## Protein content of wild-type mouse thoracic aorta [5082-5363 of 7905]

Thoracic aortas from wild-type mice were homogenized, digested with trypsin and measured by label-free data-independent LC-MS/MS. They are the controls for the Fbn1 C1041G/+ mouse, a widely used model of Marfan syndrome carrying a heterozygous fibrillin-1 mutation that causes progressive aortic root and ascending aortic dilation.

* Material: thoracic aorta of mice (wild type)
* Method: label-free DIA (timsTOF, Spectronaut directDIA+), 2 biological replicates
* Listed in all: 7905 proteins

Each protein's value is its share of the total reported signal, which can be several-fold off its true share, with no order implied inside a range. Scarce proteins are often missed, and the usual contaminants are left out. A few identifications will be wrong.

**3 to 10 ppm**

| Symbol | Accession | Protein |
| --- | --- | --- |
| Aasdhppt | Q9CQF6 | L-aminoadipate-semialdehyde dehydrogenase-phosphopantetheinyl transferase |
| Abcd4 | O89016 | Lysosomal cobalamin transporter ABCD4 |
| Abtb2 | Q7TQI7 | Ankyrin repeat and BTB/POZ domain-containing protein 2 |
| Adam11 | Q9R1V4 | Disintegrin and metalloproteinase domain-containing protein 11 |
| Adamts2 | Q8C9W3 | A disintegrin and metalloproteinase with thrombospondin motifs 2 |
| Adgrf5 | G5E8Q8 | Adhesion G protein-coupled receptor F5 |
| Adnp | Q9Z103 | Activity-dependent neuroprotector homeobox protein |
| Agt | P11859 | Angiotensinogen |
| Akr1c19 | G3X9Y6 | Aldo-keto reductase family 1, member C19 |
| Alg9 | Q8VDI9 | Alpha-1,2-mannosyltransferase ALG9 |
| Ankh | Q9JHZ2 | Mineralization regulator ANKH |
| Ankrd17 | Q99NH0 | Ankyrin repeat domain-containing protein 17 |
| Anks1a | P59672 | Ankyrin repeat and SAM domain-containing protein 1A |
| Aox2 | Q5SGK3 | Aldehyde oxidase 2 |
| Ap4m1 | Q9JKC7 | AP-4 complex subunit mu-1 |
| Aptx | Q7TQC5 | Aprataxin |
| Arhgap24 | Q8C4V1 | Rho GTPase-activating protein 24 |
| Arhgap9 | Q1HDU4 | ArhGAP9 |
| Armcx3 | Q8BHS6 | Armadillo repeat-containing X-linked protein 3 |
| Arxes1/Arxes2 | C0HK79 | Adipocyte-related X-chromosome expressed sequence 1 |
| Ascc3 | E9PZJ8 | Activating signal cointegrator 1 complex subunit 3 |
| Atg5 | Q99J83 | Autophagy protein 5 |
| Atp6v1g1 | Q9CR51 | V-type proton ATPase subunit G 1 |
| B4galt1 | P15535 | Beta-1,4-galactosyltransferase 1 |
| Bcl2l13 | P59017 | Bcl-2-like protein 13 |
| Birc2 | Q62210 | Baculoviral IAP repeat-containing protein 2 |
| Bltp1 | A2AAE1 | Bridge-like lipid transfer protein family member 1 |
| Bmpr2 | O35607 | Bone morphogenetic protein receptor type-2 |
| Brms1l | Q3U1T3 | Breast cancer metastasis-suppressor 1-like protein |
| C2cd2 | E9Q3C1 | C2 domain-containing protein 2 |
| Cacnb2 | Q8CC27 | Voltage-dependent L-type calcium channel subunit beta-2 |
| Camkmt | Q3U2J5 | Calmodulin-lysine N-methyltransferase |
| Capn6 | O35646 | Calpain-6 |
| Card19 | Q9D1I2 | Caspase recruitment domain-containing protein 19 |
| Ccdc50 | Q810U5 | Coiled-coil domain-containing protein 50 |
| Ccl6 | P27784 | C-C motif chemokine 6 |
| Ccn1 | P18406 | CCN family member 1 |
| Cdc123 | Q8CII2 | Translation initiation factor eIF2 assembly protein |
| Cdkal1 | Q91WE6 | Threonylcarbamoyladenosine tRNA methylthiotransferase |
| Cebpz | A0A0R4J046 | CCAAT/enhancer-binding protein zeta |
| Cic | Q924A2 | Protein capicua homolog |
| Cmtm4 | Q8CJ61 | CKLF-like MARVEL transmembrane domain-containing protein 4 |
| Cntfr | O88507 | Ciliary neurotrophic factor receptor subunit alpha |
| Copz1 | P61924 | Coatomer subunit zeta-1 |
| Coq10b | Q3THF9 | Coenzyme Q-binding protein COQ10 homolog B, mitochondrial |
| Cox5a | P12787 | Cytochrome c oxidase subunit 5A, mitochondrial |
| Crebbp | P45481 | Histone lysine acetyltransferase CREBBP |
| Crp | P14847 | C-reactive protein |
| Crybb2 | P62696 | Beta-crystallin B2 |
| Cryge/Crygf | Q03740 | Gamma-crystallin E |
| Csnk1g3 | Q8C4X2 | Casein kinase I isoform gamma-3 |
| Cwc15 | Q9JHS9 | Spliceosome-associated protein CWC15 homolog |
| Cwc27 | Q3TKY6 | Spliceosome-associated protein CWC27 homolog |
| D8Ertd738e | Q8R1F0 | Leydig cell tumor 10 kDa protein homolog |
| Ddx41 | Q91VN6 | Probable ATP-dependent RNA helicase DDX41 |
| Dennd5a | Q6PAL8 | DENN domain-containing protein 5A |
| Dennd5b | A2RSQ0 | DENN domain-containing protein 5B |
| Dgke | Q9R1C6 | Diacylglycerol kinase epsilon |
| Dhrs13 | Q5SS80 | Dehydrogenase/reductase SDR family member 13 |
| Dhx32 | Q8BZS9 | Putative pre-mRNA-splicing factor ATP-dependent RNA helicase DHX32 |
| Dock10 | Q8BZN6 | Dedicator of cytokinesis protein 10 |
| Dock4 | P59764 | Dedicator of cytokinesis protein 4 |
| Dop1b | Q3UHQ6 | Protein DOP1B |
| Dr1 | Q91WV0 | Protein Dr1 |
| Ears2 | Q9CXJ1 | Nondiscriminating glutamyl-tRNA synthetase EARS2, mitochondrial |
| Ebf1 | Q07802 | Transcription factor COE1 |
| Edc3 | Q8K2D3 | Enhancer of mRNA-decapping protein 3 |
| Eef1e1 | Q9D1M4 | Eukaryotic translation elongation factor 1 epsilon-1 |
| Ehbp1 | Q69ZW3 | EH domain-binding protein 1 |
| Elovl5 | Q8BHI7 | Very long chain fatty acid elongase 5 |
| Elp4 | Q9ER73 | Elongator complex protein 4 |
| Ephb4 | P54761 | Ephrin type-B receptor 4 |
| Evi5 | P97366 | Ecotropic viral integration site 5 protein |
| Exoc6 | A0A5F8MPW8 | Exocyst complex component |
| Extl2 | Q9ES89 | Exostosin-like 2 |
| Fam120b | Q6RI63 | Constitutive coactivator of peroxisome proliferator-activated receptor gamma |
| Fam171a1 | A2ATK9 | Family with sequence similarity 171, member A1 |
| Fbp2 | P70695 | Fructose-1,6-bisphosphatase isozyme 2 |
| Fbxw11 | Q5SRY7 | F-box/WD repeat-containing protein 11 |
| Fggy | A2AJL3 | FGGY carbohydrate kinase domain-containing protein |
| Fkbp11 | Q9D1M7 | Peptidyl-prolyl cis-trans isomerase FKBP11 |
| Gale | Q8R059 | UDP-glucose 4-epimerase |
| Gamt | O35969 | Guanidinoacetate N-methyltransferase |
| Gdf10 | P97737 | Growth/differentiation factor 10 |
| Gem | P55041 | GTP-binding protein GEM |
| Get1 | Q8K0D7 | Guided entry of tail-anchored proteins factor 1 |
| Gipc1 | Q9Z0G0 | PDZ domain-containing protein GIPC1 |
| Glce | Q9EPS3 | D-glucuronyl C5-epimerase |
| Gna12 | P27600 | Guanine nucleotide-binding protein subunit alpha-12 |
| Gnaz | O70443 | Guanine nucleotide-binding protein G(z) subunit alpha |
| Gpr107 | Q8BUV8 | Protein GPR107 |
| Grk5 | Q8VEB1 | G protein-coupled receptor kinase 5 |
| Gtf3c5 | Q8R2T8 | General transcription factor 3C polypeptide 5 |
| Guf1 | Q8C3X4 | Translation factor Guf1, mitochondrial |
| H1f10 | A0A991ENW0 | H1.10 linker histone |
| Hace1 | Q3U0D9 | E3 ubiquitin-protein ligase HACE1 |
| Hcls1 | P49710 | Hematopoietic lineage cell-specific protein |
| Heatr5b | Q8C547 | HEAT repeat-containing protein 5B |
| Hltf | Q6PCN7 | Helicase-like transcription factor |
| Hs6st1 | Q9QYK5 | Heparan-sulfate 6-O-sulfotransferase 1 |
| Hyal2 | O35632 | Hyaluronidase-2 |
| Icmt | Q9EQK7 | Protein-S-isoprenylcysteine O-methyltransferase |
| Ighv14-3 | A0A075B5R9 | Immunoglobulin heavy variable V14-3 |
| Ighv5-16 | A0A075B5R0 | Immunoglobulin heavy variable 5-16 |
| Ighv5-17 | A0A075B5R1 | Immunoglobulin heavy variable 5-17 |
| Igkv4-70 | A0A0B4J1I5 | Immunoglobulin kappa chain variable 4-70 |
| Igkv6-29 | A0A0G2JEI6 | Immunoglobulin kappa chain variable 6-29 |
| Ilrun | Q3TT38 | Protein ILRUN |
| Kcnab1 | P63143 | Voltage-gated potassium channel subunit beta-1 |
| Kcnj8 | P97794 | ATP-sensitive inward rectifier potassium channel 8 |
| Khnyn | Q80U38 | Protein KHNYN |
| Layn | Q8C351 | Layilin |
| Ldlrap1 | Q8C142 | Low density lipoprotein receptor adapter protein 1 |
| Leo1 | Q5XJE5 | RNA polymerase-associated protein LEO1 |
| Leprot | O89013 | Leptin receptor gene-related protein |
| Llgl2 | Q3TJ91 | LLGL scribble cell polarity complex component 2 |
| Lonp2 | Q9DBN5 | Lon protease homolog 2, peroxisomal |
| Lsm14a | Q8K2F8 | Protein LSM14 homolog A |
| Mapk12 | O08911 | Mitogen-activated protein kinase 12 |
| Mapt | A2A5Y6 | Microtubule-associated protein |
| Mark3 | Q03141 | MAP/microtubule affinity-regulating kinase 3 |
| Mboat7 | Q8CHK3 | Membrane-bound acylglycerophosphatidylinositol O-acyltransferase MBOAT7 |
| Mef2c | Q8CFN5 | Myocyte-specific enhancer factor 2C |
| Mid1 | O70583 | E3 ubiquitin-protein ligase Midline-1 |
| Mier1 | Q5UAK0 | Mesoderm induction early response protein 1 |
| Mon1a | Q6PDG8 | Vacuolar fusion protein MON1 homolog A |
| Mphosph10 | Q810V0 | U3 small nucleolar ribonucleoprotein protein MPP10 |
| Mrpl1 | Q99N96 | Large ribosomal subunit protein uL1m |
| Mrpl40 | Q9Z2Q5 | Large ribosomal subunit protein mL40 |
| Mrps12 | O35680 | Small ribosomal subunit protein uS12m |
| Mrps23 | Q8VE22 | Small ribosomal subunit protein mS23 |
| Msto1 | Q2YDW2 | Protein misato homolog 1 |
| Mtmr12 | Q80TA6 | Myotubularin-related protein 12 |
| Mtmr7 | Q9Z2C9 | Phosphatidylinositol-3-phosphate phosphatase MTMR7 |
| Mtpn | P62774 | Myotrophin |
| Myo7a | P97479 | Unconventional myosin-VIIa |
| Nadk | P58058 | NAD kinase |
| Ncor1 | E9Q2B2 | Nuclear receptor corepressor 1 |
| Nf2 | P46662 | Merlin |
| Nubp2 | Q9R061 | Cytosolic Fe-S cluster assembly factor NUBP2 |
| Os9 | Q8K2C7 | Protein OS-9 |
| Oscp1 | Q8BHW2 | Protein OSCP1 |
| Otud7b | B2RUR8 | OTU domain-containing protein 7B |
| Oxr1 | Q4KMM3 | Oxidation resistance protein 1 |
| P18528 | P18528 | Ig heavy chain V region 6.96 |
| P2rx7 | Q9Z1M0 | P2X purinoceptor 7 |
| Padi2 | Q08642 | Protein-arginine deiminase type-2 |
| Pafah2 | Q8VDG7 | Platelet-activating factor acetylhydrolase 2, cytoplasmic |
| Pals1 | Q9JLB2 | Protein PALS1 |
| Pam16 | Q9CQV1 | Mitochondrial import inner membrane translocase subunit TIM16 |
| Parp9 | Q8CAS9 | Protein mono-ADP-ribosyltransferase PARP9 |
| Pcdhgb2 | Q91XX7 | Protocadherin gamma B2 |
| Pcm1 | Q9R0L6 | Pericentriolar material 1 protein |
| Pde1a | Q61481 | Dual specificity calcium/calmodulin-dependent 3',5'-cyclic nucleotide phosphodiesterase 1A |
| Pde4a | O89084 | 3',5'-cyclic-AMP phosphodiesterase 4A |
| Pde4d | Q01063 | 3',5'-cyclic-AMP phosphodiesterase 4D |
| Pdf | S4R2K0 | Peptide deformylase, mitochondrial |
| Phykpl | Q8R1K4 | 5-phosphohydroxy-L-lysine phospho-lyase |
| Pi4kb | Q8BKC8 | Phosphatidylinositol 4-kinase beta |
| Pip5k1a | P70182 | Phosphatidylinositol 4-phosphate 5-kinase type-1 alpha |
| Plcd3 | Q8K2J0 | 1-phosphatidylinositol 4,5-bisphosphate phosphodiesterase delta-3 |
| Pld2 | P97813 | Phospholipase D2 |
| Pnkd | Q69ZP3 | Probable thioesterase PNKD |
| Pogz | Q8BZH4 | Pogo transposable element with ZNF domain |
| Pold1 | P52431 | DNA polymerase delta catalytic subunit |
| Polr3c | Q9D483 | DNA-directed RNA polymerase III subunit RPC3 |
| Ppil3 | Q9D6L8 | Peptidyl-prolyl cis-trans isomerase-like 3 |
| Ppip5k1 | A2ARP1 | Inositol hexakisphosphate and diphosphoinositol-pentakisphosphate kinase 1 |
| Ppm1e | Q80TL0 | Protein phosphatase 1E |
| Ppp1r37 | Q8BKR5 | Protein phosphatase 1 regulatory subunit 37 |
| Ppp2r5b | Q6PD28 | Serine/threonine-protein phosphatase 2A 56 kDa regulatory subunit beta isoform |
| Ppp4r1 | Q8K2V1 | Serine/threonine-protein phosphatase 4 regulatory subunit 1 |
| Ppp4r2 | Q0VGB7 | Serine/threonine-protein phosphatase 4 regulatory subunit 2 |
| Ppt2 | O35448 | Lysosomal thioesterase PPT2 |
| Prex2 | Q3LAC4 | Phosphatidylinositol 3,4,5-trisphosphate-dependent Rac exchanger 2 protein |
| Prkci | Q62074 | Protein kinase C iota type |
| Prkd3 | Q8K1Y2 | Serine/threonine-protein kinase D3 |
| Prune2 | Q52KR3 | Protein prune homolog 2 |
| Psme3 | P61290 | Proteasome activator complex subunit 3 |
| Ptprg | Q05909 | Receptor-type tyrosine-protein phosphatase gamma |
| Pum3 | Q8BKS9 | Pumilio homolog 3 |
| Pxk | Q8BX57 | PX domain-containing protein kinase-like protein |
| Qki | Q9QYS9 | KH domain-containing RNA-binding protein QKI |
| Rab3il1 | Q8VDV3 | Guanine nucleotide exchange factor for Rab-3A |
| Ralbp1 | Q62172 | RalA-binding protein 1 |
| Ranbp9 | P69566 | Ran-binding protein 9 |
| Rbm10 | Q99KG3 | RNA-binding protein 10 |
| Rbm27 | Q5SFM8 | RNA-binding protein 27 |
| Rdh10 | Q8VCH7 | Retinol dehydrogenase 10 |
| Retreg3 | Q9CQV4 | Reticulophagy regulator 3 |
| Rhbdf2 | Q80WQ6 | Inactive rhomboid protein 2 |
| Rit1 | P70426 | GTP-binding protein Rit1 |
| Rnaseh2b | Q80ZV0 | Ribonuclease H2 subunit B |
| Rnf121 | Q8R1Z9 | E3 ubiquitin ligase Rnf121 |
| Rpap3 | Q9D706 | RNA polymerase II-associated protein 3 |
| Rpl3l | E9PWZ3 | Large ribosomal subunit protein uL3-like |
| Rprd2 | Q6NXI6 | Regulation of nuclear pre-mRNA domain-containing protein 2 |
| Rrp12 | Q6P5B0 | RRP12-like protein |
| Rrp1b | Q91YK2 | Ribosomal RNA processing protein 1 homolog B |
| Rrs1 | Q9CYH6 | Ribosome biogenesis regulatory protein homolog |
| Sacs | Q9JLC8 | Sacsin |
| Sap130 | Q8BIH0 | Histone deacetylase complex subunit SAP130 |
| Scai | Q8C8N2 | Protein SCAI |
| Sf3b4 | Q8QZY9 | Splicing factor 3B subunit 4 |
| Sfr1 | Q8BP27 | Swi5-dependent recombination DNA repair protein 1 homolog |
| Sh3bp1 | P55194 | SH3 domain-binding protein 1 |
| Slc12a2 | P55012 | Solute carrier family 12 member 2 |
| Slc12a9 | Q99MR3 | Solute carrier family 12 member 9 |
| Slc16a3 | P57787 | Monocarboxylate transporter 4 |
| Slc1a2 | P43006 | Excitatory amino acid transporter 2 |
| Slc25a19 | Q9DAM5 | Mitochondrial thiamine pyrophosphate carrier |
| Slc25a34 | A2ADF7 | Solute carrier family 25 member 34 |
| Slc2a13 | Q3UHK1 | Proton myo-inositol cotransporter |
| Slc30a4 | O35149 | Probable proton-coupled zinc antiporter SLC30A4 |
| Slc41a3 | Q921R8 | Solute carrier family 41 member 3 |
| Slc9a9 | Q8BZ00 | Sodium/hydrogen exchanger 9 |
| Smg1 | Q8BKX6 | Serine/threonine-protein kinase SMG1 |
| Smg9 | Q9DB90 | Nonsense-mediated mRNA decay factor SMG9 |
| Sp100 | O35892 | Nuclear autoantigen Sp-100 |
| Spata13 | Q5DU57 | Spermatogenesis-associated protein 13 |
| Sphk2 | Q9JIA7 | Sphingosine kinase 2 |
| Spon2 | Q8BMS2 | Spondin-2 |
| Stam | P70297 | Signal transducing adapter molecule 1 |
| Stmn1 | P54227 | Stathmin |
| Stx17 | Q9D0I4 | Syntaxin-17 |
| Stx1b | P61264 | Syntaxin-1B |
| Stxbp5 | Q8K400 | Syntaxin-binding protein 5 |
| Stxbp6 | Q3TYA4 | Syntaxin-binding protein 6 |
| Syp | Q62277 | Synaptophysin |
| Szrd1 | Q6NXN1 | SUZ RNA-binding domain-containing |
| Tbc1d20 | Q9D9I4 | TBC1 domain family member 20 |
| Tbc1d5 | Q80XQ2 | TBC1 domain family member 5 |
| Tbck | Q8BM85 | TBC domain-containing protein kinase-like protein |
| Tcirg1 | Q9JHF5 | V-type proton ATPase subunit a |
| Tdrd3 | Q91W18 | Tudor domain-containing protein 3 |
| Tfpi | O54819 | Tissue factor pathway inhibitor |
| Thumpd3 | P97770 | tRNA (guanine(6)-N(2))-methyltransferase THUMP3 |
| Timm29 | Q8BGX2 | Mitochondrial import inner membrane translocase subunit Tim29 |
| Tmed1 | Q3V009 | Transmembrane emp24 domain-containing protein 1 |
| Tmem147 | Q9CQG6 | BOS complex subunit TMEM147 |
| Tmem167b | Q80X45 | Protein kish-B |
| Tmem209 | Q8BRG8 | Transmembrane protein 209 |
| Tmem222 | Q8BVA2 | Transmembrane protein 222 |
| Tmem35a | Q9D328 | Novel acetylcholine receptor chaperone |
| Tmem67 | Q8BR76 | Meckelin |
| Tmem94 | Q7TSH8 | Transmembrane protein 94 |
| Tmppe | D3Z286 | Transmembrane protein with metallophosphoesterase domain |
| Tmtc1 | Q3UV71 | Protein O-mannosyl-transferase TMTC1 |
| Tnip1 | Q9WUU8 | TNFAIP3-interacting protein 1 |
| Traf2 | P39429 | TNF receptor-associated factor 2 |
| Traf5 | P70191 | TNF receptor-associated factor 5 |
| Trafd1 | Q3UDK1 | TRAF-type zinc finger domain-containing protein 1 |
| Trim2 | Q9ESN6 | Tripartite motif-containing protein 2 |
| Trim26 | Q99PN3 | Tripartite motif-containing protein 26 |
| Trim58 | Q5NCC9 | E3 ubiquitin-protein ligase TRIM58 |
| Tsc22d2 | E9Q7M2 | TSC22 domain family protein 2 |
| Tspan14 | Q8QZY6 | Tetraspanin-14 |
| Tsr1 | Q5SWD9 | Pre-rRNA-processing protein TSR1 homolog |
| Ttc21b | Q0HA38 | Tetratricopeptide repeat protein 21B |
| Ttc4 | Q8R3H9 | Tetratricopeptide repeat protein 4 |
| Ttl | P38585 | Tubulin--tyrosine ligase |
| Tubgcp3 | P58854 | Gamma-tubulin complex component 3 |
| Tubgcp4 | Q9D4F8 | Gamma-tubulin complex component 4 |
| Txlnb | Q8VBT1 | Beta-taxilin |
| Tyk2 | Q9R117 | Non-receptor tyrosine-protein kinase TYK2 |
| Uchl3 | Q9JKB1 | Ubiquitin carboxyl-terminal hydrolase isozyme L3 |
| Uqcc1 | Q9CWU6 | Ubiquinol-cytochrome c reductase complex assembly factor 1 |
| Usp12 | Q9D9M2 | Ubiquitin carboxyl-terminal hydrolase 12 |
| Vav3 | Q9R0C8 | Guanine nucleotide exchange factor VAV3 |
| Vps39 | Q8R5L3 | Vam6/Vps39-like protein |
| Wdr3 | Q8BHB4 | WD repeat-containing protein 3 |
| Wdr45 | Q91VM3 | WD repeat domain phosphoinositide-interacting protein 4 |
| Wdr47 | Q8CGF6 | WD repeat-containing protein 47 |
| Wdr70 | Q3TWF6 | WD repeat-containing protein 70 |
| Wdr81 | Q5ND34 | WD repeat-containing protein 81 |
| Wrap73 | Q9JM98 | WD repeat-containing protein WRAP73 |
| Wtip | Q7TQJ8 | Wilms tumor protein 1-interacting protein |
| Ypel5 | P62700 | Protein yippee-like 5 |
| Ythdc1 | E9Q5K9 | YTH domain-containing protein 1 |
| Zfand6 | Q9DCH6 | AN1-type zinc finger protein 6 |
| Zfp37 | P17141 | Zinc finger protein 37 |
| Zfp638 | A0A0N4SV80 | Zinc finger protein 638 |